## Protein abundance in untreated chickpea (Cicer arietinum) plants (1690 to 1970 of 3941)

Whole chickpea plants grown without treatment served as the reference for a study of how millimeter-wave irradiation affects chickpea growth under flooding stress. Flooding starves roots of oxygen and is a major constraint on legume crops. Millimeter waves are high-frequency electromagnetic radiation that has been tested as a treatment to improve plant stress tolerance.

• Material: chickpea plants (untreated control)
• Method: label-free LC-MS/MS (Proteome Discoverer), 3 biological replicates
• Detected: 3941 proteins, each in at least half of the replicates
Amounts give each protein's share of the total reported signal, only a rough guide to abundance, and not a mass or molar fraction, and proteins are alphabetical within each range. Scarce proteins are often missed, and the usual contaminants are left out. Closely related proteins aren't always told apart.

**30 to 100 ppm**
• CYP81E4 (isoflavone 3'-hydroxylase-like)
• GRX3 (glutaredoxin 3)
• LOC101488233 (eukaryotic initiation factor 4A-3)
• LOC101488321 (Uncharacterized protein LOC101488321)
• LOC101488464 (protein TIC 100)
• LOC101488736 (30S ribosomal protein S15, chloroplastic)
• LOC101488897 (Glutaminase)
• LOC101489173 (topless-related protein 3-like)
• LOC101489246 (prefoldin subunit 1)
• LOC101489383 (Phosphoribosyl-AMP cyclohydrolase)
• LOC101489407 (polypyrimidine tract-binding protein homolog 3)
• LOC101489433 (chaperone protein ClpC, chloroplastic)
• LOC101489550 (protein TIC 62, chloroplastic isoform X1)
• LOC101489579 (ER membrane protein complex subunit 8/9 homolog)
• LOC101489580 (DNA-directed RNA polymerase subunit)
• LOC101489730 (Pyruvate kinase)
• LOC101489860 (Mitochondrial pyruvate carrier)
• LOC101489866 (4-hydroxy-3-methylbut-2-enyl diphosphate reductase, chloroplastic)
• LOC101489932 (Dolichyl-diphosphooligosaccharide--protein glycotransferase)
• LOC101489953 (selenoprotein H)
• LOC101490154 (nucleolar protein 56 isoform X1)
• LOC101490287 (thioredoxin-like protein CITRX, chloroplastic)
• LOC101490490 (long chain acyl-CoA synthetase 2-like)
• LOC101490529 (50S ribosomal protein L24, chloroplastic)
• LOC101490640 (dicarboxylate transporter 1, chloroplastic)
• LOC101490657 (UBX domain-containing protein)
• LOC101491143 (protein MEMO1)
• LOC101491155 (Trafficking protein particle complex subunit)
• LOC101491178 (Inositol hexakisphosphate and diphosphoinositol-pentakisphosphate kinase)
• LOC101491212 (UBP1-associated protein 2B)
• LOC101491266 ((3R)-hydroxymyristoyl-[acyl-carrier-protein] dehydratase)
• LOC101491335 (cysteine synthase-like)
• LOC101491466 (RNA polymerase II transcriptional coactivator KELP)
• LOC101491543 (polyadenylate-binding protein 1 isoform X1)
• LOC101491551 (sm-like protein LSM7)
• LOC101491602 (exocyst complex component SEC8)
• LOC101491800 (Uncharacterized protein At2g34460, chloroplastic)
• LOC101492067 (Pectin acetylesterase)
• LOC101492135 (ATP-dependent 6-phosphofructokinase)
• LOC101492230 (probable glutathione S-transferase)
• LOC101492238 (heterogeneous nuclear ribonucleoprotein Q-like)
• LOC101492338 (Purple acid phosphatase)
• LOC101492409 (soluble epoxide hydrolase)
• LOC101492411 (1,4-alpha-D-glucan glucanohydrolase)
• LOC101492432 (protein BOBBER 1)
• LOC101492448 (guanylate-binding protein 1)
• LOC101492497 (eukaryotic translation initiation factor 4G-like)
• LOC101492549 (probable pectin methylesterase CGR2)
• LOC101492563 (thylakoid lumenal 17.4 kDa protein, chloroplastic)
• LOC101492632 (Non-specific lipid-transfer protein)
• LOC101492700 (heparanase-like protein 3)
• LOC101492868 (1,3-beta-glucan synthase)
• LOC101492879 (Prohibitin)
• LOC101492992 (enoyl-CoA hydratase 2, peroxisomal)
• LOC101493137 (Glycosyltransferase)
• LOC101493328 (3-ketoacyl-CoA synthase)
• LOC101493333 (Glutamate decarboxylase)
• LOC101493508 (Zeta-carotene desaturase)
• LOC101493651 (glutaredoxin)
• LOC101493780 (Seryl-tRNA synthetase)
• LOC101494000 (probable 2-oxoglutarate-dependent dioxygenase At3g50210)
• LOC101494101 (protein disulfide-isomerase 5-1)
• LOC101494291 (patellin-3-like)
• LOC101494402 (serine/threonine-protein phosphatase 6 regulatory subunit 3 isoform X3)
• LOC101494457 (universal stress protein PHOS34-like isoform X1)
• LOC101494484 (Peptidyl-prolyl cis-trans isomerase)
• LOC101494639 (NADH dehydrogenase [ubiquinone] 1 alpha subcomplex subunit 12)
• LOC101494710 (Uncharacterized protein At4g13200, chloroplastic)
• LOC101494843 (Ubiquitin carboxyl-terminal hydrolase)
• LOC101494847 (cold shock domain-containing protein 3)
• LOC101494914 (Pectinesterase)
• LOC101495078 (enoyl-CoA delta isomerase 1, peroxisomal-like)
• LOC101495143 (farnesylcysteine lyase isoform X1)
• LOC101495155 (GDSL esterase/lipase At5g45920)
• LOC101495262 (stem-specific protein TSJT1-like)
• LOC101495290 (mitotic checkpoint protein BUB3.1)
• LOC101495467 (major antigen isoform X1)
• LOC101495471 (NADH-ubiquinone oxidoreductase subunit 8-like)
• LOC101495678 (malignant T-cell-amplified sequence 1 homolog isoform X1)
• LOC101495749 (Uncharacterized protein LOC101495749)
• LOC101495909 (GDSL esterase/lipase At1g29670-like)
• LOC101495947 (serine/threonine-protein kinase BSK1)
• LOC101496170 (Pyruvate kinase)
• LOC101496196 (30S ribosomal protein S9, mitochondrial)
• LOC101496254 (probable histone-arginine methyltransferase 1.3 isoform X1)
• LOC101496292 (Non-reducing end alpha-L-arabinofuranosidase)
• LOC101496385 (Uncharacterized protein LOC101496385)
• LOC101496450 (Uncharacterized protein LOC101496450 isoform X1)
• LOC101496543 (allene oxide synthase 1, chloroplastic)
• LOC101496876 (isoamylase 3, chloroplastic isoform X1)
• LOC101496992 (oxysterol-binding protein-related protein 3C-like)
• LOC101497217 (dynamin-related protein 3A-like)
• LOC101497430 (Uncharacterized protein LOC101497430)
• LOC101497755 (GDSL esterase/lipase CPRD49-like)
• LOC101497838 (ATP-dependent Clp protease proteolytic subunit)
• LOC101497901 (Phosphoenolpyruvate carboxylase)
• LOC101497903 (50S ribosomal protein L22, chloroplastic)
• LOC101498002 (RWD domain-containing protein 1)
• LOC101498182 (COP9 signalosome complex subunit 5a-like)
• LOC101498215 (HIPL1 protein-like isoform X1)
• LOC101498388 (Peptidyl-prolyl cis-trans isomerase)
• LOC101498466 (probable acyl-activating enzyme 1, peroxisomal)
• LOC101498578 (apyrase 2)
• LOC101498628 (GBF-interacting protein 1-like)
• LOC101499199 (Carboxypeptidase)
• LOC101499247 (rho-N domain-containing protein 1, chloroplastic)
• LOC101499251 (pathogenesis-related protein PR-4 precursor)
• LOC101499438 (CCR4-NOT transcription complex subunit 1 isoform X4)
• LOC101499522 ((S)-ureidoglycine aminohydrolase)
• LOC101499557 (polygalacturonase inhibitor)
• LOC101499647 (Phosphopyruvate hydratase)
• LOC101499686 (cellulose synthase-like protein G1)
• LOC101499718 (Proteasome subunit alpha type)
• LOC101499772 (protein ECERIFERUM 2-like)
• LOC101499774 (ADP-ribosylation factor GTPase-activating protein AGD7-like)
• LOC101499829 (60S ribosomal protein L2, mitochondrial)
• LOC101499983 (angio-associated migratory cell protein)
• LOC101500110 (thioredoxin H-type 1-like)
• LOC101500143 (4-coumarate--CoA ligase-like 7)
• LOC101500162 (COP9 signalosome complex subunit 3)
• LOC101500267 (Lysine ketoglutarate reductase)
• LOC101500308 (ricin B-like lectin EULS3)
• LOC101500319 (anthranilate N-methyltransferase-like)
• LOC101500368 (topless-related protein 1-like)
• LOC101500431 (protein NLRC3)
• LOC101500441 (Beta-galactosidase)
• LOC101500508 (probable L-cysteine desulfhydrase, chloroplastic)
• LOC101500557 (Alpha-galactosidase)
• LOC101500634 (calvin cycle protein CP12-2, chloroplastic-like)
• LOC101500693 (probable inactive receptor kinase At2g26730)
• LOC101500698 (Chorismate mutase)
• LOC101500792 (Nicotinate phosphoribosyltransferase)
• LOC101500877 (bifunctional nitrilase/nitrile hydratase NIT4A)
• LOC101500889 (IAA-amino acid hydrolase ILR1-like 4)
• LOC101500897 (transportin MOS14)
• LOC101501093 (60S ribosomal protein L38-like)
• LOC101501094 (Exocyst complex component Sec6)
• LOC101501158 (deubiquitinase OTUD6B)
• LOC101501238 (C2 domain-containing protein At1g63220-like)
• LOC101501434 (protein LSM12 homolog)
• LOC101501453 (brefeldin A-inhibited guanine nucleotide-exchange protein 2)
• LOC101501624 (enhancer of mRNA-decapping protein 4-like)
• LOC101501692 (Ubiquitinyl hydrolase 1)
• LOC101501704 (Ubiquitin-like modifier-activating enzyme 5)
• LOC101501819 (proteasome activator subunit 4-like)
• LOC101501972 (Glutathione transferase)
• LOC101502102 (Bowman-Birk type proteinase inhibitor-like)
• LOC101502127 (1,2-dihydroxy-3-keto-5-methylthiopentene dioxygenase)
• LOC101502140 (outer envelope pore protein 37, chloroplastic)
• LOC101502146 (protein PLASTID TRANSCRIPTIONALLY ACTIVE 10)
• LOC101502216 (S-adenosylmethionine synthase)
• LOC101502509 (SUMO-activating enzyme subunit)
• LOC101502564 (Microsomal prostaglandin E synthase 2)
• LOC101502691 (syntaxin-132-like isoform X1)
• LOC101502876 (glycine-rich RNA-binding protein 3, mitochondrial)
• LOC101503053 (calvin cycle protein CP12-2, chloroplastic-like)
• LOC101503056 (Probable tRNA N6-adenosine threonylcarbamoyltransferase)
• LOC101503070 (Nuclear pore complex protein Nup85)
• LOC101503131 (3-hydroxyisobutyryl-CoA hydrolase 1-like)
• LOC101503167 (uridine nucleosidase 1)
• LOC101503369 (sorbitol dehydrogenase)
• LOC101503468 (Uncharacterized protein LOC101503468 isoform X1)
• LOC101503513 (60S ribosomal protein L12)
• LOC101503841 (Pyruvate kinase)
• LOC101503946 (phosphoglucan, water dikinase, chloroplastic isoform X1)
• LOC101503975 (embryo-specific protein ATS3B-like)
• LOC101503984 (tetratricopeptide repeat protein 1-like)
• LOC101504063 (Cytosolic Fe-S cluster assembly factor NBP35)
• LOC101504215 (Chalcone-flavonone isomerase family protein)
• LOC101504317 (thioredoxin domain-containing protein PLP3B)
• LOC101504361 (PGR5-like protein 1A, chloroplastic)
• LOC101504418 (Uncharacterized protein LOC101504418)
• LOC101504445 (plant intracellular Ras-group-related LRR protein 4)
• LOC101504535 (Electron transfer flavoprotein-ubiquinone oxidoreductase)
• LOC101504556 (Reticulon-like protein)
• LOC101504590 (Uncharacterized protein LOC101504590)
• LOC101504721 (riboflavin synthase)
• LOC101504835 (ABC transporter F family member 1)
• LOC101505112 (probable dolichyl-diphosphooligosaccharide--protein glycosyltransferase subunit 3B)
• LOC101505192 (anthranilate synthase beta subunit 2, chloroplastic-like)
• LOC101505357 (zinc finger protein ZPR1-like isoform X1)
• LOC101505519 (psbP domain-containing protein 1, chloroplastic)
• LOC101505684 ((S)-coclaurine N-methyltransferase-like isoform X2)
• LOC101505721 (golgin candidate 6 isoform X1)
• LOC101505756 (33 kDa ribonucleoprotein, chloroplastic)
• LOC101505802 (THO complex subunit 4A)
• LOC101506058 (Glucose-6-phosphate 1-epimerase)
• LOC101506071 (phospholipase A1-Igamma2, chloroplastic-like)
• LOC101506116 (Biotin synthase)
• LOC101506158 (LYR motif-containing protein 4B)
• LOC101506184 (Glutamyl-tRNA synthetase)
• LOC101506251 (Methyltransferase)
• LOC101506672 (probable acyl-CoA dehydrogenase IBR3)
• LOC101506699 (PRA1 family protein)
• LOC101506734 (Xyloglucan endotransglucosylase/hydrolase)
• LOC101506817 (L-ascorbate oxidase homolog)
• LOC101506855 (tetratricopeptide repeat protein 1-like)
• LOC101506934 (ras-related protein RABD2a)
• LOC101506963 (protein SIEVE ELEMENT OCCLUSION B-like)
• LOC101507201 (protein phosphatase 1 regulatory inhibitor subunit PPP1R7 homolog)
• LOC101507222 (subtilisin-like protease SBT2.6)
• LOC101507309 (TOM1-like protein 3 isoform X1)
• LOC101507375 (COP9 signalosome complex subunit 4)
• LOC101507508 (Uncharacterized protein LOC101507508)
• LOC101507608 (multiple inositol polyphosphate phosphatase 1 isoform X1)
• LOC101507714 (3-hydroxyisobutyryl-CoA hydrolase-like protein 2, mitochondrial)
• LOC101507824 (Beta-adaptin-like protein)
• LOC101507867 (Protein ROOT HAIR DEFECTIVE 3 homolog)
• LOC101507988 (GDSL esterase/lipase At2g04570-like)
• LOC101508043 (Chorismate mutase)
• LOC101508054 (probable acyl-activating enzyme 18, peroxisomal isoform X1)
• LOC101508133 (benzyl alcohol O-benzoyltransferase-like)
• LOC101508263 (DEAD-box ATP-dependent RNA helicase 56 isoform X1)
• LOC101508376 (MAR-binding filament-like protein 1 isoform X1)
• LOC101508455 (la protein 1)
• LOC101508812 (alpha-amylase/subtilisin inhibitor-like)
• LOC101509001 (acetylserotonin O-methyltransferase-like)
• LOC101509084 (HMG1/2-like protein)
• LOC101509496 (heat shock factor-binding protein-like)
• LOC101509502 (flowering locus K homology domain-like)
• LOC101509507 (plant UBX domain-containing protein 8)
• LOC101509639 (Serine/threonine-protein phosphatase)
• LOC101509656 (protein SUPPRESSOR OF K(+) TRANSPORT GROWTH DEFECT 1)
• LOC101509934 (PB1 domain-containing protein)
• LOC101509952 (DNA topoisomerase (ATP-hydrolyzing))
• LOC101510019 (Uncharacterized protein LOC101510019)
• LOC101510080 (protein GID8 homolog)
• LOC101510168 (fidgetin-like protein 1)
• LOC101510284 (putative clathrin assembly protein At2g01600)
• LOC101510359 (Uncharacterized protein LOC101510359)
• LOC101510453 (Methionine aminopeptidase)
• LOC101510458 (Lysine--tRNA ligase)
• LOC101510691 (Methyltransferase)
• LOC101510810 (Cellulose synthase)
• LOC101510861 (protein SRG1-like)
• LOC101510970 (AP-1 complex subunit mu-2-like)
• LOC101511031 (ubiquitin-like domain-containing protein CIP73 isoform X2)
• LOC101511370 (protein farnesyltransferase/geranylgeranyltransferase type-1 subunit alpha)
• LOC101511377 (NAP1-related protein 2-like isoform X1)
• LOC101511378 (Uncharacterized protein LOC101511378)
• LOC101511387 (protein TRIGALACTOSYLDIACYLGLYCEROL 4, chloroplastic)
• LOC101511505 (Methionyl-tRNA formyltransferase)
• LOC101511724 (serine/threonine-protein kinase BSK3)
• LOC101511781 (GDSL esterase/lipase At1g29670-like)
• LOC101512098 (Secretory carrier-associated membrane protein)
• LOC101512264 (chaperone protein dnaJ 10)
• LOC101512569 (plant UBX domain-containing protein 4-like)
• LOC101512687 (tripeptidyl-peptidase 2-like)
• LOC101512771 (HVA22-like protein)
• LOC101512869 (probable transcription factor At1g61730)
• LOC101513305 (Coatomer subunit zeta)
• LOC101513584 (peptide-N4-(N-acetyl-beta- glucosaminyl)asparagine amidase A isoform X1)
• LOC101513720 (importin-4)
• LOC101513756 (Adenylyltransferase and sulfurtransferase MOCS3)
• LOC101513829 (plastid-lipid-associated protein, chloroplastic-like)
• LOC101513888 (phosphoglycerate mutase-like protein 1)
• LOC101514071 (glycine-rich RNA-binding protein 3, mitochondrial)
• LOC101514143 (maf-like protein DDB_G0281937 isoform X1)
• LOC101514317 (ATPase ARSA2)
• LOC101514511 (ABC transporter C family member 14-like)
• LOC101514525 (Uncharacterized protein LOC101514525)
• LOC101514585 (Uncharacterized protein LOC101514585)
• LOC101514661 (acyl-coenzyme A oxidase 4, peroxisomal)
• LOC101514931 (DNA helicase)
• LOC101515014 (probable uridine nucleosidase 2)
• LOC101515092 (Uncharacterized protein LOC101515092)
• LOC101515135 (probable 2-oxoglutarate-dependent dioxygenase At5g05600)
• LOC101515390 (cinnamoyl-CoA reductase 1-like)
• LOC101515432 (mRNA cap-binding protein)
• LOC101515505 (KH domain-containing protein HEN4-like)
• LOC101515562 (UPF0587 protein C1orf123 homolog)
• LOC101515580 (ras-related protein Rab11A)
• LOC101515624 (50S ribosomal protein L19, chloroplastic)
• LOC101515726 (UBP1-associated protein 2B-like)
• LOC101515753 (Protein translocase subunit SecA)
• LOC101515756 (protein RAE1)
• LOC105852473 (zinc finger BED domain-containing protein DAYSLEEPER isoform X1)
• LOC113786549 (ATP synthase protein MI25)
• ptb (Polypyrimidine track-binding protein homologue)
• SKP1 (SKP1-like protein)
• ycf1 (Protein TIC 214)